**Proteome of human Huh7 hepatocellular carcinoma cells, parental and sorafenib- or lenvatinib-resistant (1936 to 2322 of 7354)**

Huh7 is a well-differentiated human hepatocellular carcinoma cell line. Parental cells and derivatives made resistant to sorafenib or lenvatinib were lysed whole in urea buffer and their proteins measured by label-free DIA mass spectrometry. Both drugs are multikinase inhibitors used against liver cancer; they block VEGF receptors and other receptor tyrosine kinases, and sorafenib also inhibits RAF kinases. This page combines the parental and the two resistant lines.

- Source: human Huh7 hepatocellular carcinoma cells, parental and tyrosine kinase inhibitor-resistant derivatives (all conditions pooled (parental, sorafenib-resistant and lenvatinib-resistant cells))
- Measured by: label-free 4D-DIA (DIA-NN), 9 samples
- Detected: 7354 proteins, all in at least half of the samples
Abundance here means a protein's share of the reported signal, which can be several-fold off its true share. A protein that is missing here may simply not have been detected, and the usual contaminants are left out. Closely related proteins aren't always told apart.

rank	symbol	name	amount (ppm)
1936	ARL6IP5	PRA1 family protein 3	110
1937	SNX2	Sorting nexin-2	110
1938	SNAP29	Synaptosomal-associated protein 29	110
1939	MUC13	Mucin-13	110
1940	NT5E	5'-nucleotidase	110
1941	TIMM10	Mitochondrial import inner membrane translocase subunit Tim10	110
1942	MFN2	Mitofusin-2	110
1943	PSMB3	Proteasome subunit beta type-3	110
1944	RAB8B	Ras-related protein Rab-8B	110
1945	ZC3H11A	Zinc finger CCCH domain-containing protein 11A	110
1946	GRHPR	Glyoxylate reductase/hydroxypyruvate reductase	110
1947	CSDE1	Cold shock domain-containing protein E1	110
1948	PEX3	Peroxisomal biogenesis factor 3	110
1949	MVP	Major vault protein	110
1950	RAP2B	Ras-related protein Rap-2b	110
1951	IP6K1	Inositol hexakisphosphate kinase 1	110
1952	MSI2	RNA-binding protein Musashi homolog 2	110
1953	SLC16A7	Monocarboxylate transporter 2	110
1954	ITPR3	Inositol 1,4,5-trisphosphate-gated calcium channel ITPR3	110
1955	TJP1	Tight junction protein 1	110
1956	MARCHF5	E3 ubiquitin-protein ligase MARCHF5	110
1957	RPA2	Replication protein A 32 kDa subunit	110
1958	LAS1L	Ribosomal biogenesis protein LAS1L	110
1959	CGN	Cingulin	110
1960	CTSC	Dipeptidyl peptidase 1	110
1961	MGA	MAX gene-associated protein	110
1962	CD151	CD151 antigen	110
1963	PIGS	GPI-anchor transamidase component PIGS	110
1964	ERAP1	Endoplasmic reticulum aminopeptidase 1	110
1965	PEBP1	Phosphatidylethanolamine-binding protein 1	110
1966	OCIAD1	OCIA domain-containing protein 1	110
1967	MYORG	Myogenesis-regulating glycosidase	110
1968	ZC3HAV1	Zinc finger CCCH-type antiviral protein 1	110
1969	SYNJ2BP	Synaptojanin-2-binding protein	110
1970	PAK2	Serine/threonine-protein kinase PAK 2	110
1971	PACSIN3	Protein kinase C and casein kinase substrate in neurons protein 3	110
1972	TWF2	Twinfilin-2	110
1973	PROS1	Vitamin K-dependent protein S	110
1974	CGGBP1	CGG triplet repeat-binding protein 1	110
1975	PAF1	RNA polymerase II-associated factor 1 homolog	110
1976	CPSF4	Cleavage and polyadenylation specificity factor subunit 4	110
1977	DCXR	L-xylulose reductase	110
1978	VTA1	Vacuolar protein sorting-associated protein VTA1 homolog	110
1979	BCL7C	B-cell CLL/lymphoma 7 protein family member C	110
1980	RER1	Protein RER1	110
1981	AKR1C1	Aldo-keto reductase family 1 member C1	110
1982	TRIM32	E3 ubiquitin-protein ligase TRIM32	110
1983	BZW1	eIF5-mimic protein 2	110
1984	TLN1	Talin-1	110
1985	RCC2	Protein RCC2	110
1986	BPHL	Serine hydrolase BPHL	110
1987	CLN3	Battenin	110
1988	UQCC2	Ubiquinol-cytochrome c reductase complex assembly factor 2	110
1989	KPNA1	Importin subunit alpha-5	110
1990	PRP4K	Serine/threonine-protein kinase PRP4 homolog	110
1991	GNPAT	Dihydroxyacetone phosphate acyltransferase	110
1992	B4GAT1	Beta-1,4-glucuronyltransferase 1	110
1993	CCS	Copper chaperone for superoxide dismutase	110
1994	AQR	RNA helicase aquarius	110
1995	FAM241A	Uncharacterized protein FAM241A	110
1996	CPNE1	Copine-1	110
1997	RBM17	Splicing factor 45	100
1998	TOR4A	Torsin-4A	100
1999	URB1	Nucleolar pre-ribosomal-associated protein 1	100
2000	AATF	Protein AATF	100
2001	MRPS33	Small ribosomal subunit protein mS33	100
2002	IL18	Interleukin-18	100
2003	ECI2	Enoyl-CoA delta isomerase 2	100
2004	RRAGC	Ras-related GTP-binding protein C	100
2005	ACAD8	Isobutyryl-CoA dehydrogenase, mitochondrial	100
2006	MRPL45	Large ribosomal subunit protein mL45	100
2007	TMEM30A	Cell cycle control protein 50A	100
2008	CRELD2	Protein disulfide isomerase CRELD2	100
2009	ZC3H14	Zinc finger CCCH domain-containing protein 14	100
2010	AIP	AH receptor-interacting protein	100
2011	TMUB1	Transmembrane and ubiquitin-like domain-containing protein 1	100
2012	CDK5RAP3	CDK5 regulatory subunit-associated protein 3	100
2013	TMEM181	Transmembrane protein 181	100
2014	NOP14	Nucleolar protein 14	100
2015	NCBP2	Nuclear cap-binding protein subunit 2	100
2016	SRSF10	Serine/arginine-rich splicing factor 10	100
2017	TARS1	Threonine--tRNA ligase 1, cytoplasmic	100
2018	NAP1L4	Nucleosome assembly protein 1-like 4	100
2019	AP2A2	AP-2 complex subunit alpha-2	100
2020	CAST	Calpastatin	100
2021	COQ8A	Atypical kinase COQ8A, mitochondrial	100
2022	TRIP10	Cdc42-interacting protein 4	100
2023	RTN3	Reticulon-3	100
2024	MAN2A1	Alpha-mannosidase 2	100
2025	PAFAH1B1	Platelet-activating factor acetylhydrolase IB subunit beta	100
2026	XAB2	Pre-mRNA-splicing factor SYF1	100
2027	NID2	Nidogen-2	100
2028	MFN1	Mitofusin-1	100
2029	MRPL37	Large ribosomal subunit protein mL37	100
2030	WDR33	pre-mRNA 3' end processing protein WDR33	100
2031	ENPP1	Ectonucleotide pyrophosphatase/phosphodiesterase family member 1	100
2032	TIMMDC1	Complex I assembly factor TIMMDC1, mitochondrial	100
2033	ZC3H4	Zinc finger CCCH domain-containing protein 4	100
2034	MAIP1	m-AAA protease-interacting protein 1, mitochondrial	100
2035	SPOUT1	28S rRNA (uridine-N(3))-methyltransferase	100
2036	MGLL	Monoglyceride lipase	100
2037	TMEM135	Transmembrane protein 135	100
2038	CD276	CD276 antigen	100
2039	CBR4	3-oxoacyl-[acyl-carrier-protein] reductase	100
2040	RAB31	Ras-related protein Rab-31	100
2041	PSMB7	Proteasome subunit beta type-7	100
2042	GLYR1	Cytokine-like nuclear factor N-PAC	100
2043	PHIP	PH-interacting protein	100
2044	PHC2	Polyhomeotic-like protein 2	100
2045	MDC1	Mediator of DNA damage checkpoint protein 1	100
2046	TOLLIP	Toll-interacting protein	100
2047	ETFDH	Electron transfer flavoprotein-ubiquinone oxidoreductase, mitochondrial	100
2048	GPRC5B	G-protein coupled receptor family C group 5 member B	100
2049	LLPH	Protein LLP homolog	100
2050	SGTA	Small glutamine-rich tetratricopeptide repeat-containing protein alpha	100
2051	MFF	Mitochondrial fission factor	100
2052	PYM1	Partner of Y14 and mago	100
2053	CES1	Liver carboxylesterase 1	100
2054	CLASP2	CLIP-associating protein 2	100
2055	HSPG2	Basement membrane-specific heparan sulfate proteoglycan core protein	100
2056	CMPK1	UMP-CMP kinase	100
2057	CFAP20	Cilia- and flagella-associated protein 20	100
2058	NOL9	Polynucleotide 5'-hydroxyl-kinase NOL9	100
2059	AHCTF1	Protein ELYS	100
2060	DNAJB1	DnaJ homolog subfamily B member 1	100
2061	SRP54	Signal recognition particle subunit SRP54	100
2062	EXOSC3	Exosome complex component RRP40	100
2063	SLC67A1	Solute carrier family 67 member A1	100
2064	RTN4IP1	NAD(P)H oxidoreductase RTN4IP1, mitochondrial	100
2065	ARID1A	AT-rich interactive domain-containing protein 1A	100
2066	DDX6	Probable ATP-dependent RNA helicase DDX6	100
2067	SCAF4	SR-related and CTD-associated factor 4	100
2068	SELENOH	Selenoprotein H	100
2069	NDUFS6	NADH dehydrogenase [ubiquinone] iron-sulfur protein 6, mitochondrial	100
2070	DHRS1	Dehydrogenase/reductase SDR family member 1	100
2071	POLR2J	DNA-directed RNA polymerase II subunit RPB11-a	100
2072	HARS1	Histidine--tRNA ligase, cytoplasmic	100
2073	SLC11A2	Natural resistance-associated macrophage protein 2	100
2074	SLC20A2	Sodium-dependent phosphate transporter 2	99
2075	REEP4	Receptor expression-enhancing protein 4	99
2076	LARS2	Leucine--tRNA ligase, mitochondrial	99
2077	OSBP	Oxysterol-binding protein 1	99
2078	WDR82	WD repeat-containing protein 82	99
2079	DDX42	ATP-dependent RNA helicase DDX42	99
2080	DENND2B	DENN domain-containing protein 2B	99
2081	ATP6V0A2	V-type proton ATPase 116 kDa subunit a 2	99
2082	QRSL1	Glutamyl-tRNA(Gln) amidotransferase subunit A, mitochondrial	99
2083	NUP88	Nuclear pore complex protein Nup88	99
2084	WDR77	Methylosome protein WDR77	99
2085	IL1RAP	Interleukin-1 receptor accessory protein	99
2086	OSBPL8	Oxysterol-binding protein-related protein 8	99
2087	PCCB	Propionyl-CoA carboxylase beta chain, mitochondrial	99
2088	NIT2	Omega-amidase NIT2	99
2089	NME3	Nucleoside diphosphate kinase 3	99
2090	RAD50	DNA repair protein RAD50	99
2091	FAM98A	Protein FAM98A	99
2092	ESYT2	Extended synaptotagmin-2	99
2093	RDH13	Retinol dehydrogenase 13	99
2094	YTHDC1	YTH domain-containing protein 1	99
2095	MACROD1	ADP-ribose glycohydrolase MACROD1	99
2096	SMARCE1	SWI/SNF-related matrix-associated actin-dependent regulator of chromatin subfamily E member 1	99
2097	MYO18A	Unconventional myosin-XVIIIa	98
2098	SUN1	Sad1 and UNC84 domain containing 1	98
2099	RBM12B	RNA-binding protein 12B	98
2100	RBM26	RNA-binding protein 26	98
2101	ACLY	ATP-citrate synthase	98
2102	DNM1L	Dynamin-1-like protein	98
2103	LYPLAL1	Lysophospholipase-like protein 1	98
2104	DPY19L1	Protein C-mannosyl-transferase DPY19L1	97
2105	COIL	Coilin	97
2106	CDKAL1	Threonylcarbamoyladenosine tRNA methylthiotransferase	97
2107	ROMO1	Reactive oxygen species modulator 1	97
2108	SNTB1	Beta-1-syntrophin	97
2109	GOLGA7	Golgin subfamily A member 7	97
2110	RMDN3	Regulator of microtubule dynamics protein 3	97
2111	RMND1	Required for meiotic nuclear division protein 1 homolog	97
2112	TP53BP1	TP53-binding protein 1	97
2113	ACBD5	Acyl-CoA-binding domain-containing protein 5	97
2114	DAB2	Disabled homolog 2	97
2115	MGAT2	Alpha-1,6-mannosyl-glycoprotein 2-beta-N-acetylglucosaminyltransferase	97
2116	NEMP1	Nuclear envelope integral membrane protein 1	97
2117	PDCD6	Programmed cell death protein 6	97
2118	AARS2	Alanine--tRNA ligase, mitochondrial	97
2119	PML	Protein PML	97
2120	RBM12	RNA-binding protein 12	96
2121	DDX24	ATP-dependent RNA helicase DDX24	96
2122	MACROH2A2	Histone H2A	96
2123	SVIP	Small VCP/p97-interacting protein	96
2124	OXCT1	Succinyl-CoA:3-ketoacid coenzyme A transferase 1, mitochondrial	96
2125	VAMP7	Vesicle-associated membrane protein 7	96
2126	BRD4	Bromodomain-containing protein 4	96
2127	L1RE1	LINE-1 retrotransposable element ORF1 protein	96
2128	GOLGA5	Golgin subfamily A member 5	96
2129	CDK5RAP1	Mitochondrial tRNA methylthiotransferase CDK5RAP1	96
2130	DCAF13	DDB1- and CUL4-associated factor 13	96
2131	TOMM20	Mitochondrial import receptor subunit TOM20 homolog	96
2132	SERPINB1	Leukocyte elastase inhibitor	96
2133	ALDH5A1	Succinate-semialdehyde dehydrogenase, mitochondrial	95
2134	ARHGAP1	Rho GTPase-activating protein 1	95
2135	PIP4P1	Type 1 phosphatidylinositol 4,5-bisphosphate 4-phosphatase	95
2136	KIF23	Kinesin-like protein KIF23	95
2137	ADGRE5	Adhesion G protein-coupled receptor E5	95
2138	PURB	Transcriptional regulator protein Pur-beta	95
2139	FLRT3	Leucine-rich repeat transmembrane protein FLRT3	95
2140	RBM27	RNA-binding protein 27	95
2141	CP	Ceruloplasmin	95
2142	LRP10	Low-density lipoprotein receptor-related protein 10	95
2143	BCAT1	Branched-chain-amino-acid aminotransferase, cytosolic	95
2144	PHF5A	PHD finger-like domain-containing protein 5A	95
2145	POLR1C	DNA-directed RNA polymerases I and III subunit RPAC1	95
2146	GART	Trifunctional purine biosynthetic protein adenosine-3	95
2147	AIMP1	Aminoacyl tRNA synthase complex-interacting multifunctional protein 1	95
2148	RAB33B	Ras-related protein Rab-33B	95
2149	GRWD1	Glutamate-rich WD repeat-containing protein 1	95
2150	MRPL4	Large ribosomal subunit protein uL4m	95
2151	PICALM	Phosphatidylinositol-binding clathrin assembly protein	95
2152	PLBD2	Putative phospholipase B-like 2	95
2153	UBA2	SUMO-activating enzyme subunit 2	94
2154	TAX1BP1	Tax1-binding protein 1	94
2155	PAK1IP1	p21-activated protein kinase-interacting protein 1	94
2156	SMPD4	Sphingomyelin phosphodiesterase 4	94
2157	ANXA3	Annexin A3	94
2158	PROX1	Prospero homeobox protein 1	94
2159	SYMPK	Symplekin	94
2160	KIF20B	Kinesin-like protein KIF20B	94
2161	SLC12A7	Solute carrier family 12 member 7	94
2162	TMX3	Protein disulfide-isomerase TMX3	94
2163	USP14	Ubiquitin carboxyl-terminal hydrolase 14	94
2164	MAT2A	S-adenosylmethionine synthase isoform type-2	94
2165	BCS1L	Mitochondrial chaperone BCS1	94
2166	GATD3	Glutamine amidotransferase-like class 1 domain-containing protein 3, mitochondrial	94
2167	SLC27A4	Long-chain fatty acid transport protein 4	94
2168	MRPL10	Large ribosomal subunit protein uL10m	94
2169	NUP43	Nucleoporin Nup43	94
2170	PACSIN2	Protein kinase C and casein kinase substrate in neurons protein 2	94
2171	IMP4	U3 small nucleolar ribonucleoprotein protein IMP4	93
2172	GTF3C3	General transcription factor 3C polypeptide 3	93
2173	RAB34	Ras-related protein Rab-34	93
2174	VPS26A	Vacuolar protein sorting-associated protein 26A	93
2175	WIZ	Protein Wiz	93
2176	KPNA6	Importin subunit alpha-7	93
2177	DERA	Deoxyribose-phosphate aldolase	93
2178	IPO7	Importin-7	93
2179	NBAS	NBAS subunit of NRZ tethering complex	93
2180	LMBRD2	G-protein coupled receptor-associated protein LMBRD2	93
2181	CCDC9	Coiled-coil domain-containing protein 9	93
2182	MRPL23	Large ribosomal subunit protein uL23m	93
2183	EHD1	EH domain-containing protein 1	93
2184	HDAC3	Histone deacetylase 3	93
2185	MRPS2	Small ribosomal subunit protein uS2m	93
2186	BCAP29	B-cell receptor-associated protein 29	93
2187	AP1G1	AP-1 complex subunit gamma-1	93
2188	CAPN1	Calpain-1 catalytic subunit	93
2189	RAD23A	UV excision repair protein RAD23 homolog A	92
2190	SKIC8	Superkiller complex protein 8	92
2191	PPP2R1B	Serine/threonine-protein phosphatase 2A 65 kDa regulatory subunit A beta isoform	92
2192	COPE	Coatomer subunit epsilon	92
2193	PSPH	Phosphoserine phosphatase	92
2194	TCIRG1	V-type proton ATPase 116 kDa subunit a 3	92
2195	ARMC8	Armadillo repeat-containing protein 8	92
2196	ART4	Ecto-ADP-ribosyltransferase 4	92
2197	BAZ2A	Bromodomain adjacent to zinc finger domain protein 2A	92
2198	PSMD8	26S proteasome non-ATPase regulatory subunit 8	92
2199	AADAC	Arylacetamide deacetylase	92
2200	REXO2	Oligoribonuclease, mitochondrial	92
2201	TMEM14C	Transmembrane protein 14C	92
2202	NUP188	Nucleoporin NUP188	92
2203	DDX10	Probable ATP-dependent RNA helicase DDX10	92
2204	SH3GL1	Endophilin-A2	92
2205	IFI30	Gamma-interferon-inducible lysosomal thiol reductase	92
2206	AGL	Glycogen debranching enzyme	91
2207	EXTL3	Exostosin-like 3	91
2208	RPA3	Replication protein A 14 kDa subunit	91
2209	SLC43A1	Large neutral amino acids transporter small subunit 3	91
2210	CYBC1	Cytochrome b-245 chaperone 1	91
2211	CETN2	Centrin-2	91
2212	AMDHD2	N-acetylglucosamine-6-phosphate deacetylase	91
2213	PIGK	GPI-anchor transamidase	91
2214	UBE2L3	Ubiquitin-conjugating enzyme E2 L3	91
2215	DHX37	Probable ATP-dependent RNA helicase DHX37	91
2216	CEBPD	CCAAT/enhancer-binding protein delta	91
2217	KIAA2013	Uncharacterized protein KIAA2013	91
2218	NAGK	N-acetyl-D-glucosamine kinase	91
2219	VPS29	Vacuolar protein sorting-associated protein 29	91
2220	FLVCR1	Choline/ethanolamine transporter FLVCR1	91
2221	DNAJB12	DnaJ homolog subfamily B member 12	91
2222	LSM12	Protein LSM12	91
2223	C19orf25	UPF0449 protein C19orf25	91
2224	COL5A2	Collagen alpha-2(V) chain	91
2225	UTP20	Small subunit processome component 20 homolog	90
2226	CEBPZ	CCAAT/enhancer-binding protein zeta	90
2227	MRPL33	Large ribosomal subunit protein bL33m	90
2228	ACTR1B	Beta-centractin	90
2229	NKRF	NF-kappa-B-repressing factor	90
2230	WFS1	Wolframin	90
2231	LIPA	Lysosomal acid lipase/cholesteryl ester hydrolase	90
2232	ARHGAP5	Rho GTPase-activating protein 5	90
2233	B4GALT1	Beta-1,4-galactosyltransferase 1	90
2234	GATAD2B	Transcriptional repressor p66-beta	90
2235	POLR2B	DNA-directed RNA polymerase II subunit RPB2	90
2236	ATP2B4	Plasma membrane calcium-transporting ATPase 4	90
2237	BPNT1	3'(2'),5'-bisphosphate nucleotidase 1	90
2238	ZFC3H1	Zinc finger C3H1 domain-containing protein	90
2239	SLC35B2	Adenosine 3'-phospho 5'-phosphosulfate transporter 1	90
2240	MBD3	Methyl-CpG-binding domain protein 3	90
2241	DAP	Death-associated protein 1	90
2242	MRPS21	Small ribosomal subunit protein bS21m	90
2243	DNAJB6	DnaJ homolog subfamily B member 6	90
2244	LAMC1	Laminin subunit gamma-1	90
2245	FRRS1	Ferric-chelate reductase 1	90
2246	UHRF2	E3 ubiquitin-protein ligase UHRF2	89
2247	RRP7A	Ribosomal RNA-processing protein 7 homolog A	89
2248	HMOX1	Heme oxygenase 1	89
2249	CTR9	RNA polymerase-associated protein CTR9 homolog	89
2250	OS9	Protein OS-9	89
2251	CPVL	Probable serine carboxypeptidase CPVL	89
2252	EIF4G2	Eukaryotic translation initiation factor 4 gamma 2	89
2253	VARS2	Valine--tRNA ligase, mitochondrial	89
2254	NAP1L1	Nucleosome assembly protein 1-like 1	89
2255	PAIP1	Polyadenylate-binding protein-interacting protein 1	89
2256	FBXO2	F-box only protein 2	89
2257	NSUN2	RNA cytosine C(5)-methyltransferase NSUN2	89
2258	CKAP5	Cytoskeleton-associated protein 5	89
2259	ATP10D	Phospholipid-transporting ATPase VD	89
2260	AP3B1	AP-3 complex subunit beta-1	89
2261	ADH5	Alcohol dehydrogenase class-3	89
2262	AMFR	E3 ubiquitin-protein ligase AMFR	88
2263	ERLEC1	Endoplasmic reticulum lectin 1	88
2264	FLII	Protein flightless-1 homolog	88
2265	LARP4	La-related protein 4	88
2266	NOC4L	Nucleolar complex protein 4 homolog	88
2267	ACTN1	Alpha-actinin-1	88
2268	GIGYF2	GRB10-interacting GYF protein 2	88
2269	STARD10	START domain-containing protein 10	88
2270	TARS2	Threonine--tRNA ligase, mitochondrial	88
2271	GOLGA4	Golgin subfamily A member 4	88
2272	GCAT	2-amino-3-ketobutyrate coenzyme A ligase, mitochondrial	88
2273	RAB27B	Ras-related protein Rab-27B	88
2274	G3BP2	Ras GTPase-activating protein-binding protein 2	88
2275	DDX52	Probable ATP-dependent RNA helicase DDX52	88
2276	ATAD2	ATPase family AAA domain-containing protein 2	88
2277	ZFHX4	Zinc finger homeobox protein 4	88
2278	MRPS17	Small ribosomal subunit protein uS17m	88
2279	MRPS18A	Large ribosomal subunit protein mL66	87
2280	GRAMD4	GRAM domain-containing protein 4	87
2281	TACO1	Translational activator of cytochrome c oxidase 1	87
2282	GRAMD1A	Protein Aster-A	87
2283	SUN2	SUN domain-containing protein 2	87
2284	ZCCHC8	Zinc finger CCHC domain-containing protein 8	87
2285	C1GALT1C1	C1GALT1-specific chaperone 1	87
2286	SFT2D3	Vesicle transport protein SFT2C	87
2287	LGALS8	Galectin-8	87
2288	LYZ	Lysozyme C	87
2289	ABCB7	Iron-sulfur clusters transporter ABCB7, mitochondrial	87
2290	GPRC5C	G-protein coupled receptor family C group 5 member C	87
2291	OTUB1	Ubiquitin thioesterase OTUB1	87
2292	AAK1	AP2-associated protein kinase 1	87
2293	EDF1	Endothelial differentiation-related factor 1	87
2294	NARS2	Asparaginyl-tRNA synthetase	87
2295	SEC24C	Protein transport protein Sec24C	87
2296	ABCF2	ATP-binding cassette sub-family F member 2	87
2297	PDS5A	Sister chromatid cohesion protein PDS5 homolog A	87
2298	QDPR	Dihydropteridine reductase	87
2299	RAB12	Ras-related protein Rab-12	87
2300	STRBP	Spermatid perinuclear RNA-binding protein	87
2301	PNPLA6	Patatin-like phospholipase domain-containing protein 6	87
2302	LPCAT1	Lysophosphatidylcholine acyltransferase 1	87
2303	CNN3	Calponin-3	86
2304	ZYX	Zyxin	86
2305	TMEM223	Transmembrane protein 223	86
2306	ISOC1	Isochorismatase domain-containing protein 1	86
2307	ZNF787	Zinc finger protein 787	86
2308	IBA57	Iron-sulfur cluster assembly factor IBA57, mitochondrial	86
2309	MAP2	Microtubule-associated protein	86
2310	ACOX3	Peroxisomal acyl-coenzyme A oxidase 3	86
2311	ITPRID2	Protein ITPRID2	86
2312	TRNT1	CCA tRNA nucleotidyltransferase 1, mitochondrial	86
2313	MRPL30	Large ribosomal subunit protein uL30m	86
2314	EPS8	Epidermal growth factor receptor kinase substrate 8	86
2315	PKP4	Plakophilin-4	86
2316	PCBD1	Pterin-4-alpha-carbinolamine dehydratase	86
2317	CHID1	Chitinase domain-containing protein 1	86
2318	PDE12	2',5'-phosphodiesterase 12	86
2319	ADRM1	Proteasomal ubiquitin receptor ADRM1	85
2320	PARL	Presenilin-associated rhomboid-like protein, mitochondrial	85
2321	RFC4	Replication factor C subunit 4	85
2322	YTHDF2	YTH domain-containing family protein 2	85